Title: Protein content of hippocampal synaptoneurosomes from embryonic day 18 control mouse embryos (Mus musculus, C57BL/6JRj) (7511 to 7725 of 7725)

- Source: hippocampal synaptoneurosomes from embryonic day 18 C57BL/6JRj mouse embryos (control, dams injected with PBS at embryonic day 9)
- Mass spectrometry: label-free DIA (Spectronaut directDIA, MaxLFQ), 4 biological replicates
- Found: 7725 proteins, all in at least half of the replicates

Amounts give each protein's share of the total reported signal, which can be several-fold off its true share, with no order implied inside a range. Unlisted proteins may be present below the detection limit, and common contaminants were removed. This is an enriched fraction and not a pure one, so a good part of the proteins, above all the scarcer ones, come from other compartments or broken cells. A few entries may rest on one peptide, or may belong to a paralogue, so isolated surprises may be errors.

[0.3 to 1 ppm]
symbol,accession,known location
Abca8b,Q8K440,cell membrane and basolateral cell membrane
Abhd5,Q9DBL9,cytoplasm and lipid droplet
Adra2c,Q01337,cell membrane
Ago4,Q8CJF8,cytoplasm and p-body
Aldh3b2/Aldh3b3/Aldh3b1,E9Q3E1,lipid droplet
Alkbh5,Q3TSG4,nucleus
Apbb1ip,Q8R5A3,cell membrane and cell projection
Arf2,Q8BSL7,Golgi
Arhgap18,Q8K0Q5,cytoplasm
Arhgef4,Q7TNR9,cytoplasm
Atp5mc1,Q9CR84,mitochondrion
Atrip,Q8BMG1,nucleus
B4galt2,Q9Z2Y2,Golgi
C1ql3,Q9ESN4,secreted
Caap1,Q8VDY9,
Castor2,Q8CAB8,cytoplasm and cytosol
Cbx8,Q9QXV1,nucleus and chromosome
Ccdc85a,Q5SP85,cell junction and adherens junction
Cd163,Q2VLH6,secreted and cell membrane
Cd40,P27512,cell membrane and secreted
Cdan1,Q8CC12,cytoplasm and nucleus
Cdh9,P70407,cell membrane
Cep63,Q3UPP8,cytoplasm and cytoskeleton
Cerk,Q8K4Q7,cytoplasm and cell membrane
Clic6,Q8BHB9,cytoplasm and cell membrane
Cpsf4,Q8BQZ5,nucleus
Cpxm2,Q9D2L5,secreted
Creg2,Q8BGC9,secreted
Ctnnal1,O88327,cytoplasm and cytoskeleton
Cyp2j6,O54750,endoplasmic reticulum and microsome membrane
Dcaf10,A2AKB9,
Dgkd,E9PUQ8,cell membrane and membrane
Dlgap2,Q8BJ42,cell membrane and postsynaptic density
Dppa2,Q9CWH0,nucleus
Drd1,Q61616,cell membrane and endoplasmic reticulum
Dscam,Q9ERC8,cell membrane and cell projection
Dusp3,Q9D7X3,nucleus and cytoplasm
Dyrk1b,Q9Z188,nucleus and nucleolus
Ecscr,Q3TZW0,cell membrane and cytoplasm
Eif1b,Q9CXU9,
Epc1,Q8C9X6,nucleus and cytoplasm
Evc,P57680,cell membrane and cytoplasm
Fam53c,Q8BXQ8,
Fastkd3,Q8BSN9,mitochondrion
Fbxo38,Q8BMI0,cytoplasm and cytosol
Flvcr2,Q91X85,cell membrane and mitochondrion
Fmnl1,Q9JL26,cytoplasm and cell membrane
Foxk1,P42128,nucleus and cytoplasm
Gas6,Q61592,secreted
Grin2a,P35436,cell projection and dendritic spine
Gstt1,Q64471,cytoplasm and nucleus
Gypc,Q78HU7,cell membrane
Haghl,Q9DB32,
Hivep1,Q03172,nucleus
Ints8,Q80V86,nucleus and chromosome
Iqsec3,Q3TES0,cytoplasm and postsynaptic density
Kcna1,P16388,cell membrane and cell projection
Kctd8,Q50H33,presynaptic cell membrane and postsynaptic cell membrane
Kdm5a,Q3UXZ9,nucleus and nucleolus
Klhl17,Q6TDP3,postsynaptic density and synapse
Kndc1,Q0KK55,cell projection and dendrite
L1td1,Q587J6,
Lama5,Q61001,secreted and extracellular space
Lemd3,Q9WU40,nucleus
Leo1,Q5XJE5,nucleus
Lmna,P48678,nucleus and nucleoplasm
Map3k1,P53349,
Map3k10,Q66L42,
Marchf7,Q9WV66,cytoplasm
Mast4,Q811L6,cytoplasm
Mfsd3,Q5U419,membrane
Mns1,Q61884,nucleus and cytoplasm
Mtmr12,Q80TA6,cytoplasm and sarcoplasmic reticulum
Mtus1,Q5HZI1,mitochondrion and Golgi
Myo10,F8VQB6,cytoplasm and cytosol
Myo1g,Q5SUA5,cell membrane and cell projection
Naa16,Q9DBB4,
Naa60,Q9DBU2,Golgi
Napepld,Q8BH82,Golgi and early endosome membrane
Narf,Q9CYQ7,nucleus
Nhej1,Q3KNJ2,nucleus and chromosome
Nkd2,Q8VE28,cell membrane and cytoplasm
Nosip,Q9D6T0,cytoplasm and nucleus
Npy2r,P97295,cell membrane
Nr2e1,Q64104,nucleus
Nsmaf,O35242,
Ntn4,Q9JI33,secreted and extracellular space
Osbpl3,Q9DBS9,endoplasmic reticulum and cytoplasm
Pgm5,Q8BZF8,cell junction and adherens junction
Phf10,Q9D8M7,nucleus
Phkg2,Q9DB30,
Phyhip,Q8K0S0,
Piezo1,E2JF22,endoplasmic reticulum and cell membrane
Plekhm1,Q7TSI1,autolysosome membrane and endosome membrane
Pnpla7,A2AJ88,endoplasmic reticulum and lipid droplet
Pole4,Q9CQ36,nucleus
Ppp3cc,P48455,mitochondrion
Prkcz,Q02956,cytoplasm and endosome
Prp4k,Q61136,nucleus and chromosome
Ptk2b,Q9QVP9,cytoplasm and perinuclear region
Ptpn13,Q64512,cytoplasm and cytoskeleton
Pum3,Q8BKS9,nucleus and nucleolus
Pxmp4,Q9JJW0,peroxisome
Rcbtb1,Q6NXM2,nucleus
Repin1,Q5U4E2,nucleus and cytoplasm
Rere,Q80TZ9,nucleus and pml body
Rlim,Q9WTV7,nucleus
Rnase4,Q9JJH1,secreted
Rnf217,D3YYI7,membrane and cytoplasm
Rprd2,Q6NXI6,
Rtf2,Q99K95,chromosome
Satb2,Q8VI24,nucleus
Scyl3,Q9DBQ7,cytoplasm and Golgi
Serpinb5,P70124,secreted and extracellular space
Sfn,O70456,cytoplasm and nucleus
Sfswap,Q3USH5,nucleus
Sh2d5,Q8JZW5,postsynaptic density
Sh3bp5,Q9Z131,cytoplasmic vesicle membrane and mitochondrion
Slc25a26,Q5U680,mitochondrion
Slc25a31,Q3V132,mitochondrion and membrane
Slc25a39,Q9D8K8,mitochondrion
Slc26a2,Q62273,cell membrane and apical cell membrane
Slc27a6,E9Q9W4,cell membrane and sarcolemma
Slc35b1,P97858,endoplasmic reticulum
Slc38a9,Q8BGD6,lysosome and late endosome membrane
Slx4ip,Q9D7Y9,
Sntb2,Q61235,membrane and cytoplasmic vesicle
Sod3,O09164,secreted and extracellular space
Sp2,Q9D2H6,nucleus
Spn,P15702,membrane and cell projection
Spns2,Q91VM4,cell membrane and endosome membrane
Sptb,P15508,cytoplasm and cytoskeleton
Srek1,Q8BZX4,nucleus
Stat2,Q9WVL2,cytoplasm and nucleus
Stk38l,Q7TSE6,cytoplasm and cytoskeleton
Syne1,Q6ZWR6,nucleus and cytoplasm
Syt14,Q7TN84,membrane
Tac3,P55099,secreted
Tacc3,Q9JJ11,cytoplasm and cytoskeleton
Tgm2,P21981,cytoplasm and cytosol
Tlk1,Q8C0V0,nucleus
Tnfaip8,Q921Z5,cytoplasm
Top3a,O70157,mitochondrion
Trdmt1,O55055,cytoplasm
Trim24,Q64127,nucleus and cytoplasm
Trim35,Q8C006,cytoplasm and nucleus
Usb1,Q91W78,nucleus
Usp36,B1AQJ2,nucleus and nucleolus
Usp54,Q8BL06,
Wrn,O09053,nucleus and nucleolus
Wtap,Q9ER69,nucleus and nucleoplasm
Zc3h10,Q8R205,nucleus
Zfp2,P08043,nucleus
Zfp62,Q8C827,nucleus
Zftraf1,P0DW87,cytoplasm and perinuclear region
Zik1,Q80YP6,nucleus
Znf536,Q8K083,nucleus
Znf569,Q80W31,nucleus
Znf703,P0CL69,nucleus and cytoplasm
Znf787,Q8BIF9,nucleus
Znf865,Q3U3I9,nucleus
Znhit3,Q9CQK1,cytoplasm and nucleus
Zscan2,Q07230,nucleus

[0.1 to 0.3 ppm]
gene name,protein id,known location
Actn3,O88990,
Adipor2,Q8BQS5,cell membrane
Aim2,Q91VJ1,cytoplasm and inflammasome
Ankrd6,Q69ZU8,
Arpp21,Q9DCB4,cytoplasm
Cast,P51125,
Ccdc184,Q8BMK5,
Cd2ap,Q9JLQ0,cytoplasm and cytoskeleton
Cep76,Q0VEJ0,cytoplasm and cytoskeleton
Champ1,Q8K327,nucleus and chromosome
Clp1,Q99LI9,nucleus
Cnih1,O35372,endoplasmic reticulum and Golgi
Cxxc5,Q91WA4,nucleus and cytoplasm
Cyp4f3/Cyp4f14,Q99N16,endoplasmic reticulum and microsome membrane
Dusp7,Q91Z46,cytoplasm
Ehhadh,Q9DBM2,peroxisome
Ehmt2,Q9Z148,nucleus and chromosome
Entr1,A2AIW0,cytoplasm and early endosome
Ezh2,Q61188,nucleus and chromosome
Fuom,Q8R2K1,
Gpatch2l,Q6PE65,
Ice1,E9Q286,nucleus and cajal body
Ldaf1,Q922Z1,endoplasmic reticulum and lipid droplet
Llph,Q9D945,nucleus and nucleolus
Lrrc42,Q8R2U7,
Lypd1,Q8BLC3,cell membrane
Ndst2,P52850,Golgi
Ntn3,Q9R1A3,secreted and extracellular space
Papolg,Q6PCL9,nucleus
Patj,Q63ZW7,cell junction and tight junction
Penk,P22005,cytoplasmic vesicle and secretory vesicle
Poll,Q9QXE2,nucleus
Prim2,P33610,
Rab44,Q8CB87,cell membrane
Rbak,Q8BQC8,nucleus
Rdh5,O55240,endoplasmic reticulum
Rnd2,Q9QYM5,cytoplasmic vesicle and secretory vesicle
Ryr2,E9Q401,sarcoplasmic reticulum membrane
Sh3bp1,P55194,cell projection and cell junction
Slc38a5,Q3U1J0,cell membrane
Slc43a1,Q8BSM7,cell membrane and apical cell membrane
Talpid3,E9PV87,cytoplasm and cytoskeleton
Tet3,Q8BG87,nucleus and chromosome
Thrsp,Q62264,nucleus and cytoplasm
Tmem38b,Q9DAV9,endoplasmic reticulum
Tuba1c,P68373,cytoplasm and cytoskeleton
Txnip,Q8BG60,cytoplasm
Usp28,Q5I043,nucleus and nucleoplasm
Yaf2,Q99LW6,nucleus
Zfp3,Q8BLB0,nucleus
Zranb1,Q7M760,cytoplasm and nucleus

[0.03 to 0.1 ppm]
gene name,accession,known location
Megf6,Q80V70,secreted